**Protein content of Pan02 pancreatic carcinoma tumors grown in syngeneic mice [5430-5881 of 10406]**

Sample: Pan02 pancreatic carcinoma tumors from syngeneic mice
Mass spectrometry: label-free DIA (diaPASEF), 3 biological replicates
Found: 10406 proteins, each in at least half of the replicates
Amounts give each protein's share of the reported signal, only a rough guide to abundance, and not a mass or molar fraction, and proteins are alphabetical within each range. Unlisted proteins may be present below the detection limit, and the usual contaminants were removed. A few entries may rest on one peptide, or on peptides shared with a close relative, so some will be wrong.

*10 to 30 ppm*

| Gene | Name |
| --- | --- |
| Aasdhppt | L-aminoadipate-semialdehyde dehydrogenase-phosphopantetheinyl transferase |
| Abi3 | ABI gene family member 3 |
| Ablim1 | Actin-binding LIM protein 1 |
| Acss2 | Acetyl-coenzyme A synthetase, cytoplasmic |
| Ahsa2 | Activator of 90 kDa heat shock protein ATPase homolog 2 |
| Aldh5a1 | Succinate-semialdehyde dehydrogenase, mitochondrial |
| Alkbh6 | Probable RNA/DNA demethylase ALKBH6 |
| Ankrd52 | Serine/threonine-protein phosphatase 6 regulatory ankyrin repeat subunit C |
| Ano8 | Anoctamin-8 |
| Apom | Apolipoprotein M |
| Arhgap15 | Rho GTPase-activating protein 15 |
| Arih2 | E3 ubiquitin-protein ligase ARIH2 |
| Arl2bp | ADP-ribosylation factor-like protein 2-binding protein |
| Arl5a | ADP-ribosylation factor-like protein 5A |
| Arln | Sarcoplasmic/endoplasmic reticulum calcium ATPase regulator ARLN |
| Arsa | Arylsulfatase A |
| Asb3 | Ankyrin repeat and SOCS box protein 3 |
| Atf7ip | Activating transcription factor 7-interacting protein 1 |
| Atg2a | Autophagy-related protein 2 homolog A |
| Atn1 | Atrophin-1 |
| Atp6ap2 | Renin receptor |
| Atraid | All-trans retinoic acid-induced differentiation factor |
| Atxn1 | Ataxin-1 |
| B4galt7 | Beta-1,4-galactosyltransferase 7 |
| Bcl2l1 | Bcl-2-like protein 1 |
| Bcr | Breakpoint cluster region protein |
| Bex6 | Protein BEX6 |
| Bloc1s3 | Biogenesis of lysosome-related organelles complex 1 subunit 3 |
| Bltp2 | Bridge-like lipid transfer protein family member 2 |
| Bmi1 | Polycomb complex protein BMI-1 |
| Brd7 | Bromodomain-containing protein 7 |
| Brd8 | Bromodomain-containing protein 8 |
| Bst1 | ADP-ribosyl cyclase/cyclic ADP-ribose hydrolase 2 |
| Btk | Tyrosine-protein kinase BTK |
| C1galt1 | Glycoprotein-N-acetylgalactosamine 3-beta-galactosyltransferase 1 |
| C1ra | Complement C1r-A subcomponent |
| Cacna2d1 | Voltage-dependent calcium channel subunit alpha-2/delta-1 |
| Calcoco1 | Calcium-binding and coiled-coil domain-containing protein 1 |
| Ccdc158 | Coiled-coil domain-containing protein 158 |
| Ccdc50 | Coiled-coil domain-containing protein 50 |
| Ccdc97 | Coiled-coil domain-containing protein 97 |
| Ccnh | Cyclin-H |
| Ccnl1 | Cyclin-L1 |
| Ccnt1 | Cyclin-T1 |
| Cd274 | Programmed cell death 1 ligand 1 |
| Cd300ld3 | CMRF35-like molecule 3 |
| Cdc42ep5 | Cdc42 effector protein 5 |
| Cdk17 | Cyclin-dependent kinase 17 |
| Cdr2l | Cerebellar degeneration-related protein 2-like |
| Cetn3 | Centrin-3 |
| Champ1 | Chromosome alignment-maintaining phosphoprotein 1 |
| Chn2 | Beta-chimaerin |
| Chpf | Chondroitin sulfate synthase 2 |
| Chrac1 | Chromatin accessibility complex protein 1 |
| Clec2i | C-type lectin domain family 2 member I |
| Clk4 | Dual specificity protein kinase CLK4 |
| Cmbl | Carboxymethylenebutenolidase homolog |
| Col28a1 | Collagen alpha-1(XXVIII) chain |
| Col7a1 | Collagen alpha-1(VII) chain |
| Cox16 | Cytochrome c oxidase assembly protein COX16 homolog, mitochondrial |
| Cpe | Carboxypeptidase E |
| Cpt1b | Carnitine O-palmitoyltransferase 1, muscle isoform |
| Ctbs | Di-N-acetylchitobiase |
| Ctdspl | CTD small phosphatase-like protein |
| Ctnnbip1 | Beta-catenin-interacting protein 1 |
| Cuedc2 | CUE domain-containing protein 2 |
| Cutc | Copper homeostasis protein cutC homolog |
| Cx3cr1 | CX3C chemokine receptor 1 |
| Cxadr | Coxsackievirus and adenovirus receptor homolog |
| Cyb561d2 | Transmembrane reductase CYB561D2 |
| D17h6s53e | Uncharacterized protein C6orf47 homolog |
| Dcaf5 | DDB1- and CUL4-associated factor 5 |
| Ddx10 | Probable ATP-dependent RNA helicase DDX10 |
| Dgkz | Diacylglycerol kinase zeta |
| Dhcr24 | Delta(24)-sterol reductase |
| Dido1 | Death-inducer obliterator 1 |
| Dip2a | Disco-interacting protein 2 homolog A |
| Dnajc16 | DnaJ homolog subfamily C member 16 |
| Dtd2 | D-aminoacyl-tRNA deacylase 2 |
| Dynlt2b | Dynein light chain Tctex-type protein 2B |
| Dyrk1a | Dual specificity tyrosine-phosphorylation-regulated kinase 1A |
| Ears2 | Nondiscriminating glutamyl-tRNA synthetase EARS2, mitochondrial |
| Efnb1 | Ephrin-B1 |
| Enpp4 | Bis(5'-adenosyl)-triphosphatase enpp4 |
| Ep400 | E1A-binding protein p400 |
| Eri1 | 3'-5' exoribonuclease 1 |
| Esf1 | ESF1 homolog |
| F12 | Coagulation factor XII |
| F3 | Tissue factor |
| Fam120c | Constitutive coactivator of PPAR-gamma-like protein 2 |
| Fam89b | Leucine repeat adapter protein 25 |
| Fap | Prolyl endopeptidase FAP |
| Fbp2 | Fructose-1,6-bisphosphatase isozyme 2 |
| Fbxl15 | F-box/LRR-repeat protein 15 |
| Fbxo3 | F-box only protein 3 |
| Ferry3 | FERRY endosomal RAB5 effector complex subunit 3 |
| Fes | Tyrosine-protein kinase Fes/Fps |
| Fkbp14 | Peptidyl-prolyl cis-trans isomerase FKBP14 |
| Focad | Focadhesin |
| Foxred1 | FAD-dependent oxidoreductase domain-containing protein 1 |
| Frmd4a | FERM domain-containing protein 4A |
| Fstl1 | Follistatin-related protein 1 |
| Fxn | Frataxin, mitochondrial |
| Gem | GTP-binding protein GEM |
| Gfm2 | Ribosome-releasing factor 2, mitochondrial |
| Gfod1 | Glucose-fructose oxidoreductase domain-containing protein 1 |
| Gna12 | Guanine nucleotide-binding protein subunit alpha-12 |
| Golga4 | Golgin subfamily A member 4 |
| Gon7 | EKC/KEOPS complex subunit GON7 |
| Gpam | Glycerol-3-phosphate acyltransferase 1, mitochondrial |
| Gpatch11 | G patch domain-containing protein 11 |
| Gpc4 | Glypican-4 |
| Gpr180 | Integral membrane protein GPR180 |
| Gpt2 | Alanine aminotransferase 2 |
| Gskip | GSK3B-interacting protein |
| Gtf2h4 | General transcription factor IIH subunit 4 |
| Haus5 | HAUS augmin-like complex subunit 5 |
| Hdhd5 | Haloacid dehalogenase-like hydrolase domain-containing 5 |
| Hes1 | Transcription factor HES-1 |
| Hhatl | Protein-cysteine N-palmitoyltransferase HHAT-like protein |
| Hint3 | Adenosine 5'-monophosphoramidase HINT3 |
| Hmg20a | High mobility group protein 20A |
| Hmgb3 | High mobility group protein B3 |
| Hmgcs2 | Hydroxymethylglutaryl-CoA synthase, mitochondrial |
| Hps6 | BLOC-2 complex member HPS6 |
| Hspa12b | Heat shock 70 kDa protein 12B |
| Hspa1l | Heat shock 70 kDa protein 1-like |
| Idua | Alpha-L-iduronidase |
| Ifih1 | Interferon-induced helicase C domain-containing protein 1 |
| Ifrd1 | Interferon-related developmental regulator 1 |
| Ift140 | Intraflagellar transport protein 140 homolog |
| Ift43 | Intraflagellar transport protein 43 homolog |
| Ighv3-6 | Ig heavy chain V region 3-6 |
| Itfg2 | KICSTOR complex protein ITFG2 |
| Jmjd8 | JmjC domain-containing protein 8 |
| Kat8 | Histone acetyltransferase KAT8 |
| Kdm5c | Lysine-specific demethylase 5C |
| Kifbp | KIF-binding protein |
| Kin | DNA/RNA-binding protein KIN17 |
| Klhl22 | Kelch-like protein 22 |
| Klra2 | Killer cell lectin-like receptor 2 |
| Kxd1 | KxDL motif-containing protein 1 |
| Kyat3 | Kynurenine--oxoglutarate transaminase 3 |
| Lamc2 | Laminin subunit gamma-2 |
| Lrrc58 | Leucine-rich repeat-containing protein 58 |
| Mad2l1bp | MAD2L1-binding protein |
| Mafg | Transcription factor MafG |
| Mapre3 | Microtubule-associated protein RP/EB family member 3 |
| Mcl1 | Induced myeloid leukemia cell differentiation protein Mcl-1 homolog |
| Meaf6 | Chromatin modification-related protein MEAF6 |
| Med18 | Mediator of RNA polymerase II transcription subunit 18 |
| Med24 | Mediator of RNA polymerase II transcription subunit 24 |
| Med25 | Mediator of RNA polymerase II transcription subunit 25 |
| Med27 | Mediator of RNA polymerase II transcription subunit 27 |
| Mettl17 | Ribosome assembly protein METTL17, mitochondrial |
| Mettl3 | N(6)-adenosine-methyltransferase catalytic subunit METTL3 |
| Mfsd3 | Major facilitator superfamily domain-containing protein 3 |
| Mgat4b | Alpha-1,3-mannosyl-glycoprotein 4-beta-N-acetylglucosaminyltransferase B |
| Micall2 | MICAL-like protein 2 |
| Micos13 | MICOS complex subunit MIC13 |
| Mindy3 | Ubiquitin carboxyl-terminal hydrolase MINDY-3 |
| Mob2 | MOB kinase activator 2 |
| Morc2a | ATPase MORC2A |
| Mras | Ras-related protein M-Ras |
| Mrm1 | rRNA methyltransferase 1, mitochondrial |
| Mrps14 | Small ribosomal subunit protein uS14m |
| Mrps18c | Small ribosomal subunit protein bS18m |
| Mtres1 | Mitochondrial transcription rescue factor 1 |
| Myrf | Myelin regulatory factor |
| Napsa | Napsin-A |
| Ncor1 | Nuclear receptor corepressor 1 |
| Ndufaf5 | Arginine-hydroxylase NDUFAF5, mitochondrial |
| Nedd1 | Protein NEDD1 |
| Neo1 | Neogenin |
| Nfatc2 | Nuclear factor of activated T-cells, cytoplasmic 2 |
| Nfe2l1 | Endoplasmic reticulum membrane sensor NFE2L1 |
| Nsmce3 | Non-structural maintenance of chromosomes element 3 homolog |
| Ntpcr | Cancer-related nucleoside-triphosphatase homolog |
| Nudt8 | Mitochondrial coenzyme A diphosphatase NUDT8 |
| Numb | Protein numb homolog |
| Ocrl | Inositol polyphosphate 5-phosphatase OCRL |
| P01660 | Ig kappa chain V-III region PC 3741/TEPC 111 |
| P01819 | Ig heavy chain V region MOPC 141 |
| P2ry2 | P2Y purinoceptor 2 |
| P2ry6 | P2Y purinoceptor 6 |
| P33monox | Putative monooxygenase p33MONOX |
| Pacs2 | Phosphofurin acidic cluster sorting protein 2 |
| Parp2 | Poly [ADP-ribose] polymerase 2 |
| Patl1 | Protein PAT1 homolog 1 |
| Pcif1 | mRNA (2'-O-methyladenosine-N(6)-)-methyltransferase |
| Pdcl | Phosducin-like protein |
| Pdzrn3 | E3 ubiquitin-protein ligase PDZRN3 |
| Pex1 | Peroxisomal ATPase PEX1 |
| Pgghg | Protein-glucosylgalactosylhydroxylysine glucosidase |
| Pgm5 | Phosphoglucomutase-like protein 5 |
| Pgpep1 | Pyroglutamyl-peptidase 1 |
| Phlda1 | Pleckstrin homology-like domain family A member 1 |
| Pik3ca | Phosphatidylinositol 4,5-bisphosphate 3-kinase catalytic subunit alpha isoform |
| Plat | Tissue-type plasminogen activator |
| Pmvk | Phosphomevalonate kinase |
| Polr3c | DNA-directed RNA polymerase III subunit RPC3 |
| Polr3e | DNA-directed RNA polymerase III subunit RPC5 |
| Pomgnt1 | Protein O-linked-mannose beta-1,2-N-acetylglucosaminyltransferase 1 |
| Psmd10 | 26S proteasome non-ATPase regulatory subunit 10 |
| Ptcd2 | Pentatricopeptide repeat-containing protein 2, mitochondrial |
| Ptges | Prostaglandin E synthase |
| Ptn | Pleiotrophin |
| Q8BN57 | Protein C3orf33 homolog |
| Rai1 | Retinoic acid-induced protein 1 |
| Rarg | Retinoic acid receptor gamma |
| Rbm38 | RNA-binding protein 38 |
| Rbpms | RNA-binding protein with multiple splicing |
| Rexo4 | RNA exonuclease 4 |
| Rflna | Refilin-A |
| Rgp1 | RAB6A-GEF complex partner protein 2 |
| Rnasek | Ribonuclease kappa |
| Rnf31 | E3 ubiquitin-protein ligase RNF31 |
| Rnpc3 | RNA-binding region-containing protein 3 |
| Rpap1 | RNA polymerase II-associated protein 1 |
| Rprd2 | Regulation of nuclear pre-mRNA domain-containing protein 2 |
| Rrp15 | RRP15-like protein |
| Rrp8 | Ribosomal RNA-processing protein 8 |
| Rsl24d1 | Probable ribosome biogenesis protein RLP24 |
| Rtkn | Rhotekin |
| S100a16 | Protein S100-A16 |
| Sacs | Sacsin |
| Samd4a | Protein Smaug homolog 1 |
| Samd4b | Protein Smaug homolog 2 |
| Sap130 | Histone deacetylase complex subunit SAP130 |
| Sash3 | SAM and SH3 domain-containing protein 3 |
| Scamp5 | Secretory carrier-associated membrane protein 5 |
| Scara3 | Scavenger receptor class A member 3 |
| Sclt1 | Sodium channel and clathrin linker 1 |
| Sdad1 | Protein SDA1 homolog |
| Sde2 | Splicing regulator SDE2 |
| Serpine1 | Plasminogen activator inhibitor 1 |
| Setd1a | Histone-lysine N-methyltransferase SETD1A |
| Sft2d3 | Vesicle transport protein SFT2C |
| Sgcd | Delta-sarcoglycan |
| Sgf29 | SAGA-associated factor 29 |
| Sh3bgrl2 | SH3 domain-binding glutamic acid-rich-like protein 2 |
| Sh3bp4 | SH3 domain-binding protein 4 |
| Sik2 | Serine/threonine-protein kinase SIK2 |
| Sipa1l1 | Signal-induced proliferation-associated 1-like protein 1 |
| Sipa1l2 | Signal-induced proliferation-associated 1-like protein 2 |
| Slc10a7 | Sodium/bile acid cotransporter 7 |
| Slc15a4 | Solute carrier family 15 member 4 |
| Slc1a4 | Neutral amino acid transporter A |
| Slc31a1 | High affinity copper uptake protein 1 |
| Slc35a1 | CMP-sialic acid transporter |
| Slc35c1 | GDP-fucose transporter 1 |
| Slc39a14 | Metal cation symporter ZIP14 |
| Slc6a9 | Sodium- and chloride-dependent glycine transporter 1 |
| Slc7a5 | Large neutral amino acids transporter small subunit 1 |
| Smarcad1 | SWI/SNF-related matrix-associated actin-dependent regulator of chromatin subfamily A containing DEAD/H box 1 |
| Smg1 | Serine/threonine-protein kinase SMG1 |
| Smg9 | Nonsense-mediated mRNA decay factor SMG9 |
| Smyd3 | Histone-lysine N-methyltransferase SMYD3 |
| Snupn | Snurportin-1 |
| Snx30 | Sorting nexin-30 |
| Socs7 | Suppressor of cytokine signaling 7 |
| Sort1 | Sortilin |
| Sphk2 | Sphingosine kinase 2 |
| Spi1 | Transcription factor PU.1 |
| Spns1 | Protein spinster homolog 1 |
| Srxn1 | Sulfiredoxin-1 |
| Stard8 | StAR-related lipid transfer protein 8 |
| Stat5a | Signal transducer and activator of transcription 5A |
| Steap1 | STEAP1 protein |
| Stk39 | STE20/SPS1-related proline-alanine-rich protein kinase |
| Stx16 | Syntaxin-16 |
| Suz12 | Polycomb protein Suz12 |
| Syk | Tyrosine-protein kinase SYK |
| Synpo2l | Synaptopodin 2-like protein |
| Sys1 | Protein SYS1 homolog |
| Tacc3 | Transforming acidic coiled-coil-containing protein 3 |
| Taf12 | Transcription initiation factor TFIID subunit 12 |
| Taf5 | Transcription initiation factor TFIID subunit 5 |
| Taf5l | TAF5-like RNA polymerase II p300/CBP-associated factor-associated factor 65 kDa subunit 5L |
| Taf6l | TAF6-like RNA polymerase II p300/CBP-associated factor-associated factor 65 kDa subunit 6L |
| Tbc1d10b | TBC1 domain family member 10B |
| Tbc1d9 | TBC1 domain family member 9 |
| Tdp1 | Tyrosyl-DNA phosphodiesterase 1 |
| Tex101 | Testis-expressed protein 101 |
| Tfcp2 | Alpha-globin transcription factor CP2 |
| Tigar | Fructose-2,6-bisphosphatase TIGAR |
| Timm17a | Mitochondrial import inner membrane translocase subunit Tim17-A |
| Tmcc2 | Transmembrane and coiled-coil domains protein 2 |
| Tmem104 | Transmembrane protein 104 |
| Tmem192 | Transmembrane protein 192 |
| Tmem201 | Transmembrane protein 201 |
| Tmtc4 | Protein O-mannosyl-transferase TMTC4 |
| Tnfaip2 | Tumor necrosis factor alpha-induced protein 2 |
| Tnfrsf22 | Tumor necrosis factor receptor superfamily member 22 |
| Tnfrsf23 | Tumor necrosis factor receptor superfamily member 23 |
| Tppp | Tubulin polymerization-promoting protein |
| Tsnax | Translin-associated protein X |
| Tspan9 | Tetraspanin-9 |
| Ttc7b | Tetratricopeptide repeat protein 7B |
| Ube2l6 | Ubiquitin/ISG15-conjugating enzyme E2 L6 |
| Ubr7 | Putative E3 ubiquitin-protein ligase UBR7 |
| Ubtd2 | Ubiquitin domain-containing protein 2 |
| Ubxn6 | UBX domain-containing protein 6 |
| Usp16 | Ubiquitin carboxyl-terminal hydrolase 16 |
| Utp23 | rRNA-processing protein UTP23 homolog |
| Uvrag | UV radiation resistance-associated protein |
| Uxt | Protein UXT |
| Vamp2 | Vesicle-associated membrane protein 2 |
| Vamp4 | Vesicle-associated membrane protein 4 |
| Vav2 | Guanine nucleotide exchange factor VAV2 |
| Vezt | Vezatin |
| Vps37a | Vacuolar protein sorting-associated protein 37A |
| Was | Actin nucleation-promoting factor WAS |
| Wbp4 | WW domain-binding protein 4 |
| Wdfy3 | WD repeat and FYVE domain-containing protein 3 |
| Wdr37 | WD repeat-containing protein 37 |
| Wdr55 | WD repeat-containing protein 55 |
| Wdr89 | WD repeat-containing protein 89 |
| Wiz | Protein Wiz |
| Yeats4 | YEATS domain-containing protein 4 |
| Ythdf1 | YTH domain-containing family protein 1 |
| Ythdf2 | YTH domain-containing family protein 2 |
| Zdhhc17 | Palmitoyltransferase ZDHHC17 |
| Zdhhc21 | Palmitoyltransferase ZDHHC21 |
| Zfyve27 | Protrudin |
| Zmym2 | Zinc finger MYM-type protein 2 |
| Znf414 | Zinc finger protein 414 |
| Znf512 | Zinc finger protein 512 |
| Znf622 | Cytoplasmic 60S subunit biogenesis factor ZNF622 |
| Zyg11b | Protein zyg-11 homolog B |

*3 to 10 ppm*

| Gene name | Description |
| --- | --- |
| Abca2 | ATP-binding cassette sub-family A member 2 |
| Adam15 | Disintegrin and metalloproteinase domain-containing protein 15 |
| Adck5 | Uncharacterized aarF domain-containing protein kinase 5 |
| Adcy7 | Adenylate cyclase type 7 |
| Agfg2 | Arf-GAP domain and FG repeat-containing protein 2 |
| Agtpbp1 | Cytosolic carboxypeptidase 1 |
| Alg14 | UDP-N-acetylglucosamine transferase subunit ALG14 |
| Alox15 | Polyunsaturated fatty acid lipoxygenase ALOX15 |
| Arhgap22 | Rho GTPase-activating protein 22 |
| Atg12 | Ubiquitin-like protein ATG12 |
| Atp5mc2 | ATP synthase F(0) complex subunit C2, mitochondrial |
| Avpi1 | Arginine vasopressin-induced protein 1 |
| Birc3 | Baculoviral IAP repeat-containing protein 3 |
| Ccny | Cyclin-Y |
| Cep55 | Centrosomal protein of 55 kDa |
| Chaf1a | Chromatin assembly factor 1 subunit A |
| Chmp2b | Charged multivesicular body protein 2b |
| Chsy1 | Chondroitin sulfate synthase 1 |
| Clec5a | C-type lectin domain family 5 member A |
| Cmip | C-Maf-inducing protein |
| Cnn1 | Calponin-1 |
| Cnot6l | CCR4-NOT transcription complex subunit 6-like |
| Coro2a | Coronin-2A |
| Cox14 | Cytochrome c oxidase assembly protein COX14 |
| Cpa3 | Mast cell carboxypeptidase A |
| Cpb2 | Carboxypeptidase B2 |
| Crot | Peroxisomal carnitine O-octanoyltransferase |
| Cyria | CYFIP-related Rac1 interactor A |
| Cyth2 | Cytohesin-2 |
| Ddx52 | Probable ATP-dependent RNA helicase DDX52 |
| Degs1 | Sphingolipid delta(4)-desaturase DES1 |
| Dock3 | Dedicator of cytokinesis protein 3 |
| Eps8l2 | Epidermal growth factor receptor kinase substrate 8-like protein 2 |
| Fgd3 | FYVE, RhoGEF and PH domain-containing protein 3 |
| Fmn1 | Formin-1 |
| Fpgs | Folylpolyglutamate synthase, mitochondrial |
| Gadd45gip1 | Large ribosomal subunit protein mL64 |
| Galt | Galactose-1-phosphate uridylyltransferase |
| Gemin2 | Gem-associated protein 2 |
| Gnao1 | Guanine nucleotide-binding protein G(o) subunit alpha |
| Gnl2 | Nucleolar GTP-binding protein 2 |
| Golga1 | Golgin subfamily A member 1 |
| Gpcpd1 | Glycerophosphocholine phosphodiesterase GPCPD1 |
| Grk6 | G protein-coupled receptor kinase 6 |
| Gtf2e2 | General transcription factor IIE subunit 2 |
| Guf1 | Translation factor Guf1, mitochondrial |
| Hmg20b | SWI/SNF-related matrix-associated actin-dependent regulator of chromatin subfamily E member 1-related |
| Hmmr | Hyaluronan mediated motility receptor |
| Hvcn1 | Voltage-gated hydrogen channel 1 |
| Ifngr1 | Interferon gamma receptor 1 |
| Kiaa0319l | Dyslexia-associated protein KIAA0319-like protein |
| Lilrb4a | Leukocyte immunoglobulin-like receptor subfamily B member 4A |
| Lkaaear1 | Protein LKAAEAR1 |
| Map1lc3a | Microtubule-associated protein 1 light chain 3 alpha |
| Mapk1ip1l | MAPK-interacting and spindle-stabilizing protein-like |
| Mapk8 | Mitogen-activated protein kinase 8 |
| Mcee | Methylmalonyl-CoA epimerase, mitochondrial |
| Mettl14 | N(6)-adenosine-methyltransferase non-catalytic subunit METTL14 |
| Mmgt1 | ER membrane protein complex subunit 5 |
| Mmtag2 | Multiple myeloma tumor-associated protein 2 homolog |
| Mocs2 | Molybdopterin synthase sulfur carrier subunit |
| Mtss1 | Protein MTSS 1 |
| Naa20 | N-alpha-acetyltransferase 20 |
| Nckipsd | NCK-interacting protein with SH3 domain |
| Ndst1 | Bifunctional heparan sulfate N-deacetylase/N-sulfotransferase 1 |
| Nmnat3 | Nicotinamide/nicotinic acid mononucleotide adenylyltransferase 3 |
| Nsun6 | tRNA (cytosine(72)-C(5))-methyltransferase NSUN6 |
| Ntaq1 | Protein N-terminal glutamine amidohydrolase |
| P01630 | Ig kappa chain V-II region 7S34.1 |
| Pdgfc | Platelet-derived growth factor C |
| Phactr1 | Phosphatase and actin regulator 1 |
| Phf11 | PHD finger protein 11 |
| Phyh | Phytanoyl-CoA dioxygenase, peroxisomal |
| Plcl2 | Inactive phospholipase C-like protein 2 |
| Ppm1f | Protein phosphatase 1F |
| Ppp1r37 | Protein phosphatase 1 regulatory subunit 37 |
| Pusl1 | tRNA pseudouridine synthase-like 1 |
| Q9CRC3 | UPF0235 protein C15orf40 homolog |
| Rab30 | Ras-related protein Rab-30 |
| Ranbp10 | Ran-binding protein 10 |
| Rbm7 | RNA-binding protein 7 |
| Rfc1 | Replication factor C subunit 1 |
| Rnf170 | E3 ubiquitin-protein ligase RNF170 |
| Rnf214 | RING finger protein 214 |
| Rpf1 | Ribosome production factor 1 |
| Rpusd4 | Pseudouridylate synthase RPUSD4, mitochondrial |
| Rsrp1 | Arginine/serine-rich protein 1 |
| Sap30 | Histone deacetylase complex subunit SAP30 |
| Sc5d | Lathosterol oxidase |
| Sema5a | Semaphorin-5A |
| Sil1 | Nucleotide exchange factor SIL1 |
| Slc25a30 | Kidney mitochondrial carrier protein 1 |
| Slc38a2 | Sodium-coupled neutral amino acid symporter 2 |
| Smad4 | Mothers against decapentaplegic homolog 4 |
| Snta1 | Alpha-1-syntrophin |
| Srebf1 | Sterol regulatory element-binding protein 1 |
| St3gal4 | CMP-N-acetylneuraminate-beta-galactosamide-alpha-2,3-sialyltransferase 4 |
| Stxbp5 | Syntaxin-binding protein 5 |
| Synrg | Synergin gamma |
| Tacc2 | Transforming acidic coiled-coil-containing protein 2 |
| Tcf21 | Transcription factor 21 |
| Tcof1 | Treacle protein |
| Tep1 | Telomerase protein component 1 |
| Tm2d3 | TM2 domain-containing protein 3 |
| Tmco6 | Transmembrane and coiled-coil domain-containing protein 6 |
| Tmem230 | Transmembrane protein 230 |
| Tmlhe | Trimethyllysine dioxygenase, mitochondrial |
| Tpst1 | Protein-tyrosine sulfotransferase 1 |
| Trim59 | Tripartite motif-containing protein 59 |
| Tsen34 | tRNA-splicing endonuclease subunit Sen34 |
| Tsr2 | Pre-rRNA-processing protein TSR2 homolog |
| Ttc7a | Tetratricopeptide repeat protein 7A |
| Tulp3 | Tubby-related protein 3 |
| Tut4 | Terminal uridylyltransferase 4 |
| Txnip | Thioredoxin-interacting protein |
| Urgcp | Up-regulator of cell proliferation |
| Usp33 | Ubiquitin carboxyl-terminal hydrolase 33 |
| Usp34 | Ubiquitin carboxyl-terminal hydrolase 34 |
| Vps8 | Vacuolar protein sorting-associated protein 8 homolog |
| Wasl | Actin nucleation-promoting factor WASL |
| Zc3h4 | Zinc finger CCCH domain-containing protein 4 |
| Zdhhc20 | Palmitoyltransferase ZDHHC20 |